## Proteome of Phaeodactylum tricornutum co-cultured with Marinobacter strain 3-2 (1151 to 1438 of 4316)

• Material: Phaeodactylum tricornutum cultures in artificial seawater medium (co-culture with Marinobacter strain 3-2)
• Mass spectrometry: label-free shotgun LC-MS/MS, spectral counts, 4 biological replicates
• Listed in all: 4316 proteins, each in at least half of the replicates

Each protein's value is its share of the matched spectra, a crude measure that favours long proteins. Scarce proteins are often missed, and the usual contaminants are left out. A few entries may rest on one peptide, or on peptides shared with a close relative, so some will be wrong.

• Phatr3_EG01030.p1 — 0.023%
• Phatr3_J33342.p1 (Predicted protein {ECO:0000313) — 0.023%
• CK2_1 (Predicted protein {ECO:0000313) — 0.023%
• rpl6 (Large ribosomal subunit protein uL6c) — 0.023%
• Phatr3_J33844.p1 (Predicted protein {ECO:0000313) — 0.023%
• Phatr3_J45898.p1 (Predicted protein {ECO:0000313) — 0.023%
• Phatr3_J31846.p1 (Predicted protein {ECO:0000313) — 0.023%
• Phatr3_J37579.p1 (Predicted protein {ECO:0000313) — 0.023%
• Phatr3_J45854.p1 (Predicted protein {ECO:0000313) — 0.023%
• Phatr3_J48699.p1 (Predicted protein {ECO:0000313) — 0.023%
• ISCU (Iron-sulphur assembly protein isc {ECO:0000313) — 0.023%
• Phatr3_J47954.p1 (Predicted protein {ECO:0000313) — 0.023%
• Phatr3_J10779.p1 (Predicted protein {ECO:0000313) — 0.023%
• YP_874476.1 (50S ribosomal protein L13 (chloroplast)) — 0.023%
• Phatr3_J17895.p1 (Predicted protein {ECO:0000313) — 0.023%
• Phatr3_J38299.p1 (Predicted protein {ECO:0000313) — 0.023%
• Phatr3_J48468.p1 (Predicted protein {ECO:0000313) — 0.023%
• Phatr3_J14374.p1 (Predicted protein {ECO:0000313) — 0.023%
• Phatr3_J44833.p1 — 0.023%
• Phatr3_J54952.p1 (Predicted protein {ECO:0000313) — 0.023%
• Phatr3_EG00272.p1 (Phosphatase {ECO:0000313) — 0.023%
• Phatr3_J10781.p1 (Predicted protein {ECO:0000313) — 0.023%
• Phatr3_EG01802.p1 — 0.023%
• Phatr3_EG02460.p1 — 0.023%
• COPIEPSILON (Predicted protein {ECO:0000313) — 0.023%
• Phatr3_J34884.p1 (Predicted protein {ECO:0000313) — 0.023%
• Phatr3_J20773.p1 (Predicted protein {ECO:0000313) — 0.023%
• Phatr3_EG02246.p1 (Predicted protein {ECO:0000313) — 0.023%
• Phatr3_J49325.p1 (Predicted protein {ECO:0000313) — 0.023%
• Phatr3_EG02528.p1 (Predicted protein {ECO:0000313) — 0.023%
• SLY1 (Predicted protein {ECO:0000313) — 0.023%
• Phatr3_J46323.p1 (Predicted protein {ECO:0000313) — 0.023%
• Phatr3_J44091.p1 (Predicted protein {ECO:0000313) — 0.023%
• Phatr3_J12088.p1 (Peptidyl-prolyl cis-trans isomerase {ECO:0000256) — 0.023%
• 2785632142 (Ga0264245_3415 amino acid ABC transporter substrate-binding protein (PAAT family)) from Marinobacter sp. — 0.023%
• Phatr3_J44959.p1 (Predicted protein {ECO:0000313) — 0.023%
• Phatr3_draftJ1638.p1 (Predicted protein {ECO:0000313) — 0.023%
• TRX-F (Thioredoxin f {ECO:0000313) — 0.023%
• Phatr3_J38433.p1 (Predicted protein {ECO:0000313) — 0.023%
• Phatr3_J49951.p1 (Predicted protein {ECO:0000313) — 0.023%
• SDH2 (Succinate dehydrogenase) — 0.023%
• Phatr3_J34681.p1 (Predicted protein {ECO:0000313) — 0.023%
• Phatr3_J12355.p1 (Predicted protein {ECO:0000313) — 0.023%
• Phatr3_J45064.p1 (Predicted protein {ECO:0000313) — 0.023%
• Phatr3_J8706.p1 — 0.023%
• Phatr3_J49652.p1 (Predicted protein {ECO:0000313) — 0.023%
• Phatr3_J42989.p1 (Predicted protein {ECO:0000313) — 0.023%
• ADY18505.1 (cytochrome oxidase subunit II (mitochondrion)) — 0.023%
• Phatr3_J52058.p1 (Myosin B {ECO:0000313) — 0.023%
• Phatr3_J38175.p1 — 0.022%
• Phatr3_J16281.p1 (Predicted protein {ECO:0000313) — 0.022%
• Phatr3_J48245.p1 (Predicted protein {ECO:0000313) — 0.022%
• Phatr3_J15740.p1 (Predicted protein {ECO:0000313) — 0.022%
• Phatr3_J47918.p1 (Predicted protein {ECO:0000313) — 0.022%
• Phatr3_J21181.p1 (Predicted protein {ECO:0000313) — 0.022%
• Phatr3_J35960.p1 (Predicted protein {ECO:0000313) — 0.022%
• Phatr3_J20677.p1 (Predicted protein {ECO:0000313) — 0.022%
• Phatr3_J49777.p1 (Predicted protein {ECO:0000313) — 0.022%
• Phatr3_J55197.p1 — 0.022%
• Phatr3_J37468.p1 (Predicted protein {ECO:0000313) — 0.022%
• RPB1 (DNA-directed RNA polymerase {ECO:0000256) — 0.022%
• Phatr3_EG02575.p1 (Predicted protein {ECO:0000313) — 0.022%
• 2785628811 (Ga0264245_0084 nitrogen regulatory protein P-II family) from Marinobacter sp. — 0.022%
• Phatr3_J10824.p1 (Predicted protein {ECO:0000313) — 0.022%
• TIM_1 (Triosephosphate isomerase {ECO:0000256) — 0.022%
• Phatr3_EG02146.p1 (Vacuolar protein sorting-associated protein 35 {ECO:0000313) — 0.022%
• rps16 (Small ribosomal subunit protein bS16c) — 0.022%
• Phatr3_J12379.p1 — 0.022%
• Phatr3_J19413.p1 (Predicted protein {ECO:0000313) — 0.022%
• Phatr3_J48795.p1 (Predicted protein {ECO:0000313) — 0.022%
• Phatr3_J46402.p1 (Predicted protein {ECO:0000313) — 0.022%
• Phatr3_J12520.p1 (Predicted protein {ECO:0000313) — 0.022%
• rpoB (DNA-directed RNA polymerase subunit beta) — 0.022%
• Phatr3_J9011.p1 (Peptidyl-prolyl cis-trans isomerase {ECO:0000256) — 0.022%
• Phatr3_J46792.p1 (Predicted protein {ECO:0000313) — 0.022%
• Phatr3_J54969.p1 (Aliphatic amidase {ECO:0000313) — 0.022%
• Phatr3_EG00784.p1 — 0.022%
• Phatr3_J43207.p1 (Predicted protein {ECO:0000313) — 0.022%
• 2785630743 (Ga0264245_2016 ATP synthase F1 subcomplex beta subunit) from Marinobacter sp. — 0.022%
• Phatr3_EG02351.p1 (Alpha subunit of glucosidase {ECO:0000313) — 0.022%
• Phatr3_J10025.p1 (Predicted protein {ECO:0000313) — 0.022%
• Phatr3_J43016.p1 (Predicted protein {ECO:0000313) — 0.022%
• Phatr3_J21829.p1 (Predicted protein {ECO:0000313) — 0.022%
• Phatr3_J45763.p1 (Predicted protein {ECO:0000313) — 0.022%
• Phatr3_EG01477.p1 — 0.022%
• Phatr3_J48704.p1 (Predicted protein {ECO:0000313) — 0.022%
• Phatr3_J49969.p1 (Predicted protein {ECO:0000313) — 0.022%
• Phatr3_J50796.p1 (Predicted protein {ECO:0000313) — 0.022%
• Phatr3_J48371.p1 (Predicted protein {ECO:0000313) — 0.022%
• Phatr3_J5685.p1 (Proteasome subunit alpha type {ECO:0000256) — 0.022%
• Phatr3_J42619.p1 (Predicted protein {ECO:0000313) — 0.022%
• PFK_2 (Predicted protein {ECO:0000313) — 0.022%
• Phatr3_J39627.p1 (Predicted protein {ECO:0000313) — 0.022%
• Phatr3_J42663.p1 (Predicted protein {ECO:0000313) — 0.022%
• Phatr3_J47737.p1 (Predicted protein {ECO:0000313) — 0.021%
• Phatr3_J12174.p1 (Predicted protein {ECO:0000313) — 0.021%
• Phatr3_J42487.p1 (Predicted protein {ECO:0000313) — 0.021%
• Phatr3_J29029.p1 (Predicted protein {ECO:0000313) — 0.021%
• Phatr3_J47843.p1 (Predicted protein {ECO:0000313) — 0.021%
• Phatr3_J29887.p1 (Predicted protein {ECO:0000313) — 0.021%
• HNPL4 (Predicted protein {ECO:0000313) — 0.021%
• Phatr3_J51837.p1 (Predicted protein {ECO:0000313) — 0.021%
• Phatr3_draftJ748.p1 — 0.021%
• ARL1 (Predicted protein {ECO:0000313) — 0.021%
• Phatr3_EG01219.p1 — 0.021%
• Phatr3_J46531.p1 (Predicted protein {ECO:0000313) — 0.021%
• Phatr3_J45428.p1 (Predicted protein {ECO:0000313) — 0.021%
• Phatr3_J43322.p1 (Predicted protein {ECO:0000313) — 0.021%
• Phatr3_J26980.p1 (T-complex protein 1 subunit alpha {ECO:0000256) — 0.021%
• Phatr3_J45886.p1 (Predicted protein {ECO:0000313) — 0.021%
• Phatr3_J43689.p1 (Predicted protein {ECO:0000313) — 0.021%
• rpl31 (Large ribosomal subunit protein bL31c) — 0.021%
• Phatr3_EG00624.p1 — 0.021%
• Phatr3_J42790.p1 (Predicted protein {ECO:0000313) — 0.021%
• Phatr3_draftJ1611.p1 — 0.021%
• Phatr3_J28202.p1 (Proteasome subunit alpha type {ECO:0000256) — 0.021%
• Phatr3_J46084.p1 (Predicted protein {ECO:0000313) — 0.021%
• Phatr3_EG02204.p1 (Predicted protein {ECO:0000313) — 0.021%
• Phatr3_J27889.p1 (Predicted protein {ECO:0000313) — 0.021%
• thiG (Thiazole synthase) — 0.021%
• 2785630570 (Ga0264245_1843 iron(III) transport system substrate-binding protein) from Marinobacter sp. — 0.021%
• GMD1 (Gdp-mannose 4,6-dehydratase {ECO:0000313) — 0.021%
• Phatr3_J25577.p1 (Predicted protein {ECO:0000313) — 0.021%
• Phatr3_EG00707.p1 — 0.021%
• Phatr3_J43124.p1 (Predicted protein {ECO:0000313) — 0.021%
• ADY18507.1 (NADH dehydrogenase subunit 9-ribosomal protein S14 fusion protein (mitochondrion)) — 0.021%
• Phatr3_J47010.p1 (Predicted protein {ECO:0000313) — 0.021%
• Phatr3_J38149.p1 (Predicted protein {ECO:0000313) — 0.021%
• Phatr3_J45434.p1 (Nad-dependent epimerase/dehydratase {ECO:0000313) — 0.021%
• Phatr3_J32219.p1 (Predicted protein {ECO:0000313) — 0.021%
• Phatr3_draftJ866.p1 (Predicted protein {ECO:0000313) — 0.021%
• PGP (2-phosphoglycolate phosphatase {ECO:0000313) — 0.021%
• rps9 (Small ribosomal subunit protein uS9c) — 0.021%
• FBPC1 (Fructose-1,6-bisphosphatase {ECO:0000313) — 0.021%
• HAD2 (3-hydroxyacyl-coenzyme A dehydrogenase {ECO:0000313) — 0.021%
• Phatr3_draftJ358.p1 (Predicted protein {ECO:0000313) — 0.021%
• Phatr3_J27972.p1 (Predicted protein {ECO:0000313) — 0.021%
• Phatr3_J42245.p1 (Predicted protein {ECO:0000313) — 0.021%
• Phatr3_J18274.p1 (Peptidyl-prolyl cis-trans isomerase {ECO:0000256) — 0.021%
• Phatr3_J16608.p1 (Predicted protein {ECO:0000313) — 0.021%
• Phatr3_J28562.p1 (Predicted protein {ECO:0000313) — 0.021%
• Phatr3_J44449.p1 (Predicted protein {ECO:0000313) — 0.021%
• Phatr3_J38130.p1 (Predicted protein {ECO:0000313) — 0.021%
• Phatr3_draftJ297.p1 (Predicted protein {ECO:0000313) — 0.021%
• Phatr3_J31447.p1 (Predicted protein {ECO:0000313) — 0.021%
• Phatr3_J9601.p1 (Protein of f-actin capping protein {ECO:0000313) — 0.021%
• Phatr3_J44212.p1 (Predicted protein {ECO:0000313) — 0.021%
• Phatr3_J10029.p1 (Predicted protein {ECO:0000313) — 0.021%
• Phatr3_EG01136.p1 — 0.021%
• Phatr3_J49550.p1 (Predicted protein {ECO:0000313) — 0.021%
• Phatr3_EG01974.p1 (Gag protein {ECO:0000313) — 0.021%
• Phatr3_J18769.p1 (Predicted protein {ECO:0000313) — 0.021%
• NAP (Nucleosome assembly protein {ECO:0000313) — 0.021%
• Phatr3_J41244.p1 (Predicted protein {ECO:0000313) — 0.021%
• Phatr3_J39648.p1 (Predicted protein {ECO:0000313) — 0.021%
• Phatr3_EG00713.p1 — 0.021%
• YP_874364.1 (hypothetical protein PhtrCp007 (chloroplast)) — 0.021%
• Phatr3_draftJ477.p1 (Predicted protein {ECO:0000313) — 0.021%
• RPN7 (Regulatory proteasome non-atpase subunit 7 {ECO:0000313) — 0.021%
• Phatr3_J21420.p1 (Predicted protein {ECO:0000313) — 0.021%
• RPN12 (Regulatory proteasome non-atpase subunit 12 {ECO:0000313) — 0.021%
• Phatr3_draftJ870.p1 (Predicted protein {ECO:0000313) — 0.021%
• Phatr3_J55177.p1 (Spermine/spermidine synthase {ECO:0000313) — 0.021%
• Phatr3_J24474.p1 (Proteasome subunit alpha type {ECO:0000256) — 0.021%
• Phatr3_J48195.p1 (Predicted protein {ECO:0000313) — 0.021%
• Phatr3_J35319.p1 (Predicted protein {ECO:0000313) — 0.021%
• Phatr3_EG01410.p1 — 0.021%
• Phatr3_J45479.p1 (Predicted protein {ECO:0000313) — 0.02%
• ATPASE1-2B (P2B, P type ATPase {ECO:0000313) — 0.02%
• SYBE (Predicted protein {ECO:0000313) — 0.02%
• Phatr3_J49425.p1 (Predicted protein {ECO:0000313) — 0.02%
• rps18 (Small ribosomal subunit protein bS18c) — 0.02%
• Phatr3_J40956.p1 (Predicted protein {ECO:0000313) — 0.02%
• Phatr3_J21316.p1 — 0.02%
• Phatr3_J8773.p1 — 0.02%
• FBAC5 (Fructose-bisphosphate aldolase {ECO:0000256) — 0.02%
• Phatr3_J27696.p1 (Predicted protein {ECO:0000313) — 0.02%
• Phatr3_J44386.p1 (Predicted protein {ECO:0000313) — 0.02%
• Phatr3_J44586.p1 — 0.02%
• Phatr3_EG01648.p1 — 0.02%
• Phatr3_J54319.p1 (Predicted protein {ECO:0000313) — 0.02%
• ACPZ (Acyl carrier protein {ECO:0000256) — 0.02%
• Phatr3_J42962.p1 (2-phosphoglycerate dehydratase {ECO:0000313) — 0.02%
• Phatr3_J25067.p1 (Predicted protein {ECO:0000313) — 0.02%
• Phatr3_J46304.p1 (Predicted protein {ECO:0000313) — 0.02%
• Phatr3_J48329.p1 (Predicted protein {ECO:0000313) — 0.02%
• Phatr3_J29633.p1 — 0.02%
• Phatr3_EG02137.p1 — 0.02%
• Phatr3_J42592.p1 (Predicted protein {ECO:0000313) — 0.02%
• Phatr3_J49399.p1 (Predicted protein {ECO:0000313) — 0.02%
• Phatr3_J40048.p1 (Predicted protein {ECO:0000313) — 0.02%
• Phatr3_J42848.p1 (Predicted protein {ECO:0000313) — 0.02%
• Phatr3_J42721.p1 (Predicted protein {ECO:0000313) — 0.02%
• FUM (Fumarate hydratase {ECO:0000313) — 0.02%
• Phatr3_J40626.p1 (Predicted protein {ECO:0000313) — 0.02%
• Phatr3_J45401.p1 (Predicted protein {ECO:0000313) — 0.02%
• Phatr3_J8678.p1 — 0.02%
• Phatr3_J8324.p1 (Predicted protein {ECO:0000313) — 0.02%
• Phatr3_J32202.p1 (Lysine--tRNA ligase {ECO:0000256) — 0.02%
• Phatr3_J12254.p1 (Peptidyl-prolyl cis-trans isomerase {ECO:0000256) — 0.02%
• Phatr3_J15777.p1 (Ferredoxin--NADP reductase {ECO:0000256) — 0.02%
• Phatr3_J37283.p1 (Predicted protein {ECO:0000313) — 0.02%
• Phatr3_J31704.p1 (Predicted protein {ECO:0000313) — 0.02%
• rpl21 (Large ribosomal subunit protein bL21c) — 0.019%
• Phatr3_J15977.p1 (Predicted protein {ECO:0000313) — 0.019%
• Phatr3_J44729.p1 (Predicted protein {ECO:0000313) — 0.019%
• Phatr3_draftJ719.p1 (Predicted protein {ECO:0000313) — 0.019%
• Phatr3_J23582.p1 (Predicted protein {ECO:0000313) — 0.019%
• Phatr3_J3046.p1 (Predicted protein {ECO:0000313) — 0.019%
• Phatr3_J31409.p1 (Predicted protein {ECO:0000313) — 0.019%
• Phatr3_J18064.p1 (Predicted protein {ECO:0000313) — 0.019%
• RAB5A (Predicted protein {ECO:0000313) — 0.019%
• Phatr3_J42523.p1 (Predicted protein {ECO:0000313) — 0.019%
• Phatr3_J27762.p1 — 0.019%
• Phatr3_J33523.p1 (Predicted protein {ECO:0000313) — 0.019%
• Phatr3_J34815.p1 (Predicted protein {ECO:0000313) — 0.019%
• Phatr3_J13505.p1 (Predicted protein {ECO:0000313) — 0.019%
• Phatr3_J34995.p1 (Predicted protein {ECO:0000313) — 0.019%
• Phatr3_J54872.p1 (Metacaspase {ECO:0000313) — 0.019%
• Phatr3_draftJ289.p1 (Predicted protein {ECO:0000313) — 0.019%
• Phatr3_J14769.p1 (Predicted protein {ECO:0000313) — 0.019%
• Phatr3_J35378.p1 (Predicted protein {ECO:0000313) — 0.019%
• Phatr3_J13253.p1 (Predicted protein {ECO:0000313) — 0.019%
• Phatr3_J43154.p1 (Predicted protein {ECO:0000313) — 0.019%
• Phatr3_J48865.p1 (Predicted protein {ECO:0000313) — 0.019%
• Phatr3_J28147.p1 (Predicted protein {ECO:0000313) — 0.019%
• ycf3 (Photosystem I assembly protein Ycf3) — 0.019%
• Phatr3_J27851.p1 — 0.019%
• SOD2 (Superoxide dismutase {ECO:0000256) — 0.019%
• GDCH (Glycine decarboxylase {ECO:0000313) — 0.019%
• Phatr3_J43684.p1 (Predicted protein {ECO:0000313) — 0.019%
• Phatr3_J22819.p1 (Predicted protein {ECO:0000313) — 0.019%
• Phatr3_J25876.p1 — 0.019%
• Phatr3_J41409.p1 (Predicted protein {ECO:0000313) — 0.019%
• Phatr3_J27190.p1 (Predicted protein {ECO:0000313) — 0.019%
• Phatr3_J14696.p1 (Predicted protein {ECO:0000313) — 0.019%
• Phatr3_J8691.p1 (Predicted protein {ECO:0000313) — 0.019%
• Phatr3_J15032.p1 (GrpE protein homolog {ECO:0000256) — 0.019%
• Phatr3_J41016.p1 (Predicted protein {ECO:0000313) — 0.019%
• Phatr3_J48570.p1 (Predicted protein {ECO:0000313) — 0.019%
• Phatr3_J43922.p1 (Predicted protein {ECO:0000313) — 0.019%
• Phatr3_J28585.p1 (Branched-chain-amino-acid aminotransferase {ECO:0000256) — 0.019%
• rpl24 (Large ribosomal subunit protein uL24c) — 0.019%
• Phatr3_J21667.p1 (Predicted protein {ECO:0000313) — 0.019%
• Phatr3_J11792.p1 (Predicted protein {ECO:0000313) — 0.019%
• Phatr3_J47491.p1 — 0.019%
• Phatr3_J43225.p1 (Predicted protein {ECO:0000313) — 0.019%
• Phatr3_J48785.p1 (Predicted protein {ECO:0000313) — 0.019%
• Phatr3_draftJ1704.p1 (Predicted protein {ECO:0000313) — 0.019%
• Phatr3_EG02177.p1 (Predicted protein {ECO:0000313) — 0.019%
• Phatr3_J54251.p1 (Predicted protein {ECO:0000313) — 0.019%
• Phatr3_J23467.p1 (Dehydrogenase methylmalonate-semialdhyde dehydrogenase {ECO:0000313) — 0.019%
• Phatr3_J29212.p1 (Predicted protein {ECO:0000313) — 0.019%
• Phatr3_J34920.p1 (Predicted protein {ECO:0000313) — 0.019%
• Phatr3_J54365.p1 (Predicted protein {ECO:0000313) — 0.018%
• Phatr3_J42891.p1 (Predicted protein {ECO:0000313) — 0.018%
• Phatr3_J31339.p1 (Predicted protein {ECO:0000313) — 0.018%
• Phatr3_J47327.p1 (Predicted protein {ECO:0000313) — 0.018%
• Phatr3_J40658.p1 (Predicted protein {ECO:0000313) — 0.018%
• Phatr3_J47804.p1 (Predicted protein {ECO:0000313) — 0.018%
• Phatr3_J42650.p1 (Predicted protein {ECO:0000313) — 0.018%
• SYTA (Predicted protein {ECO:0000313) — 0.018%
• Phatr3_J11652.p1 (Translation initiation factor IF-3 {ECO:0000256) — 0.018%
• Phatr3_J47565.p1 (Predicted protein {ECO:0000313) — 0.018%
• Phatr3_J43856.p1 (Predicted protein {ECO:0000313) — 0.018%
• Phatr3_J4936.p1 (Predicted protein {ECO:0000313) — 0.018%
• Phatr3_J43274.p1 (Predicted protein {ECO:0000313) — 0.018%
• Phatr3_J48316.p1 (Predicted protein {ECO:0000313) — 0.018%
• Phatr3_J9199.p1 (Predicted protein {ECO:0000313) — 0.018%
• Phatr3_J46046.p1 (Predicted protein {ECO:0000313) — 0.018%
• SKT1 (Succinyl-CoA:3-ketoacid-coenzyme A transferase {ECO:0000256) — 0.018%
• Phatr3_J13313.p1 (Predicted protein {ECO:0000313) — 0.018%
• Phatr3_J32845.p1 (Predicted protein {ECO:0000313) — 0.018%
• ZEP1 (Zeaxanthin epoxidase {ECO:0000313) — 0.018%
• Phatr3_J19329.p1 (Predicted protein {ECO:0000313) — 0.018%
• Phatr3_J45921.p1 (Predicted protein {ECO:0000313) — 0.018%
• Phatr3_J44310.p1 (Predicted protein {ECO:0000313) — 0.018%
• Phatr3_J1372.p1 (Predicted protein {ECO:0000313) — 0.018%
• rps8 (Small ribosomal subunit protein uS8c) — 0.018%
• Phatr3_J48694.p1 (Homoserine dehydrogenase {ECO:0000256) — 0.018%
• Phatr3_J44332.p1 (Predicted protein {ECO:0000313) — 0.018%
• Phatr3_J15371.p1 (Predicted protein {ECO:0000313) — 0.018%
• Phatr3_J54285.p1 — 0.018%
• Phatr3_J48985.p1 (Predicted protein {ECO:0000313) — 0.018%
• Phatr3_J48436.p1 (Predicted protein {ECO:0000313) — 0.018%
• Phatr3_J27719.p1 (Predicted protein {ECO:0000313) — 0.018%
• rpl22 (Large ribosomal subunit protein uL22c) — 0.018%
• Phatr3_J23920.p1 (Predicted protein {ECO:0000313) — 0.018%